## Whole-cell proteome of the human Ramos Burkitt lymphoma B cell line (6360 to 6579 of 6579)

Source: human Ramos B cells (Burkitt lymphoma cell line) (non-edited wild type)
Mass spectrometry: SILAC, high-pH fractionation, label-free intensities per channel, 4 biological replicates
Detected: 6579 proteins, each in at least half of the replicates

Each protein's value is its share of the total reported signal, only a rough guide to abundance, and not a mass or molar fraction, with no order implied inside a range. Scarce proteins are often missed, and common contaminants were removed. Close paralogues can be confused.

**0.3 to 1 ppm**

| gene | protein id |
| --- | --- |
| ANKIB1 | Q9P2G1 |
| ARHGAP11A | Q6P4F7 |
| DBF4 | Q9UBU7 |
| DLG3 | Q92796 |
| DUSP14 | O95147 |
| EP400P1 | Q6ZTU2 |
| FNDC3B | Q53EP0 |
| KIF16B | Q96L93 |
| LDLRAP1 | Q5SW96 |
| METTL9 | Q9H1A3 |
| MINPP1 | Q9UNW1 |
| NFATC4 | Q14934 |
| PPP1R3E | Q9H7J1 |
| SLCO4A1 | Q96BD0 |
| SPDL1 | Q96EA4 |
| STAG3 | Q9UJ98 |
| SUPT7L | O94864 |
| TRIM32 | Q13049 |
| ZFP64 | Q9NTW7 |
| ZNF160 | Q9HCG1 |
| ZNF468/ZNF28/ZNF525 | Q5VIY5 |
| ZNF639 | Q9UID6 |
| ZNF771 | Q7L3S4 |

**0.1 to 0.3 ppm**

| gene name | protein id |
| --- | --- |
| ABCG1 | P45844 |
| ABHD18 | Q0P651 |
| ABHD5 | Q8WTS1 |
| ADAM15 | Q13444 |
| ADCY7 | P51828 |
| ALAS1 | P13196 |
| ALMS1 | Q8TCU4 |
| APC | P25054 |
| APC2 | O95996 |
| ARID5B | Q14865 |
| BIRC3 | Q13489 |
| BTBD10 | Q9BSF8 |
| C4orf33 | Q8N1A6 |
| C8orf76/ZHX1-C8orf76 | Q96K31 |
| CADM1 | Q9BY67 |
| CBLB | Q13191 |
| CCDC138 | Q96M89 |
| CEP68 | Q76N32 |
| CHFR | Q96EP1 |
| CLK2 | P49760 |
| CLSPN | Q9HAW4 |
| CLYBL | Q8N0X4 |
| CRIPT | Q9P021 |
| CSNK1G2 | P78368 |
| CTDSP2 | O14595 |
| CTNNA2 | P26232 |
| DCAF6 | Q58WW2 |
| DTWD2 | Q8NBA8 |
| DYNLT3 | P51808 |
| EEF1AKMT2 | M0QZ67 |
| ENTR1 | Q96C92 |
| EOLA2/EOLA1 | Q96DE9 |
| ERICH1 | Q86X53 |
| FAM120C | Q9NX05 |
| FBXL17 | Q9UF56 |
| FBXL4 | Q9UKA2 |
| FBXL8 | Q96CD0 |
| FBXO21 | O94952 |
| FBXO41 | Q8TF61 |
| FBXO42 | Q6P3S6 |
| FEM1B | Q9UK73 |
| FERRY3 | Q9NQ89 |
| FKBP7 | Q9Y680 |
| FSD1 | Q9BTV5 |
| FUNDC1 | Q8IVP5 |
| GATAD1 | Q8WUU5 |
| GFER | P55789 |
| GPR108 | Q9NPR9 |
| GTDC1 | Q4AE62 |
| HAVCR2 | Q8TDQ0 |
| HEMGN | Q9BXL5 |
| HMGN3 | Q15651 |
| HMGN4 | O00479 |
| HOXC4 | P09017 |
| HPDL | Q96IR7 |
| HPS1 | Q92902 |
| ID1 | P41134 |
| IFT74 | Q96LB3 |
| IL4R | P24394 |
| INTS15 | Q96N11 |
| ITM2B | Q9Y287 |
| ITSN1 | Q15811 |
| JSRP1 | Q96MG2 |
| KCTD12 | Q96CX2 |
| KDM4C | Q9H3R0 |
| KDM8 | Q8N371 |
| KLHL7 | Q8IXQ5 |
| LATS1 | O95835 |
| LZTS1 | Q9Y250 |
| MBOAT7 | Q96N66 |
| MCRIP2 | Q9BUT9 |
| MEF2C | Q06413 |
| MMADHC | Q9H3L0 |
| MPDZ | O75970 |
| MRTFB | Q9ULH7 |
| NARF | Q9UHQ1 |
| NDST1 | P52848 |
| NOCT | Q9UK39 |
| NSUN3 | Q9H649 |
| NUDT6 | P53370 |
| PARL | Q9H300 |
| PCMTD2 | Q9NV79 |
| PEX13 | Q92968 |
| PHYKPL | Q8IUZ5 |
| POLL | Q9UGP5 |
| PPM1K | Q8N3J5 |
| PRDM2 | Q13029 |
| PRR14L | Q5THK1 |
| PTDSS2 | Q9BVG9 |
| PTH2 | Q96A98 |
| RAB24 | Q969Q5 |
| RAI14 | Q9P0K7 |
| RASSF5 | Q8WWW0 |
| RBM41 | Q96IZ5 |
| RFWD3 | Q6PCD5 |
| RHOC | P08134 |
| RHOQ | P17081 |
| RMI1 | Q9H9A7 |
| RNF14 | Q9UBS8 |
| RNF7 | Q9UBF6 |
| RRP36 | Q96EU6 |
| RUSC1 | Q9BVN2 |
| RWDD3 | Q9Y3V2 |
| SAV1 | Q9H4B6 |
| SECISBP2L | Q93073 |
| SH2D3C | Q8N5H7 |
| SIN3B | O75182 |
| SLC19A1 | P41440 |
| SLC39A6 | Q13433 |
| SLC9A8 | Q9Y2E8 |
| SLX4 | Q8IY92 |
| SMDT1 | Q9H4I9 |
| STK11 | Q15831 |
| STK32C | Q86UX6 |
| SYNGR3 | O43761 |
| TAF4B | Q92750 |
| TAX1BP1 | Q86VP1 |
| TDG | Q13569 |
| TEAD1 | P28347 |
| TEDC2 | Q7L2K0 |
| THUMPD2 | Q9BTF0 |
| TLE4 | Q04727 |
| TMEM9/TMEM9B | Q9P0T7 |
| TNFRSF10B | O14763 |
| TRDMT1 | O14717 |
| TRIB3 | Q96RU7 |
| TTC21B | Q7Z4L5 |
| TXNIP | Q9H3M7 |
| VPS13B | Q7Z7G8 |
| WDR24 | Q96S15 |
| WDR83 | Q9BRX9 |
| YAF2 | Q8IY57 |
| ZBTB1 | Q9Y2K1 |
| ZBTB24 | O43167 |
| ZBTB45 | Q96K62 |
| ZC2HC1A | Q96GY0 |
| ZC3H10 | Q96K80 |
| ZCCHC2 | Q9C0B9 |
| ZDBF2 | Q9HCK1 |
| ZFYVE26 | Q68DK2 |
| ZNF142 | P52746 |
| ZNF184 | Q99676 |
| ZNF280D | Q6N043 |
| ZNF3 | P17036 |
| ZNF319 | Q9P2F9 |
| ZNF417/ZNF587 | Q8TAU3 |
| ZNF507 | Q8TCN5 |
| ZNF526 | Q8TF50 |
| ZNF629 | Q9UEG4 |
| ZNF7 | P17097 |
| ZNF773/ZNF154 | Q6PK81 |

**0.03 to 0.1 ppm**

| gene | protein id |
| --- | --- |
| ABCD2 | Q9UBJ2 |
| BTN3A2 | P78410 |
| CCDC82 | Q8N4S0 |
| CCNT2 | O60583 |
| CFAP47 | Q6ZTR5 |
| CNGB3 | Q9NQW8 |
| DUSP19 | Q8WTR2 |
| EOGT | Q5NDL2 |
| GARRE1 | O15063 |
| GPR180 | Q86V85 |
| KAT14 | Q9H8E8 |
| LGALS1 | P09382 |
| MAG | P20916 |
| MAPK7 | Q13164 |
| MLLT6 | P55198 |
| MPRIP | Q6WCQ1 |
| PRPF40B | Q6NWY9 |
| PRR11 | Q96HE9 |
| RETREG1 | Q9H6L5 |
| RREB1 | Q92766 |
| SERINC1 | Q9NRX5 |
| SLC4A10 | Q6U841 |
| SMUG1 | Q53HV7 |
| SPICE1 | Q8N0Z3 |
| SS18L2 | Q9UHA2 |
| TRIM3 | O75382 |
| TSPYL1 | Q9H0U9 |
| UCK1 | Q9HA47 |
| YJU2B | P13994 |
| ZBED4 | O75132 |
| ZBTB39 | O15060 |
| ZBTB5 | O15062 |
| ZMAT5 | Q9UDW3 |
| ZNF16 | P17020 |
| ZNF250 | P15622 |
| ZNF324B/ZNF324 | Q6AW86 |

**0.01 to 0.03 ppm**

| gene name | accession |
| --- | --- |
| KLHDC10 | Q6PID8 |
| SGMS1 | Q86VZ5 |
| SIMC1 | Q8NDZ2 |
| SLC38A10 | Q9HBR0 |
| TRAPPC14 | Q8WVR3 |
| ZDHHC21 | Q8IVQ6 |
| ZFP36L2 | P47974 |

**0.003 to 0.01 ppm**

| gene | accession |
| --- | --- |
| CASP8AP2 | Q9UKL3 |
| MARCHF7 | Q9H992 |
| ZNF564 | Q8TBZ8 |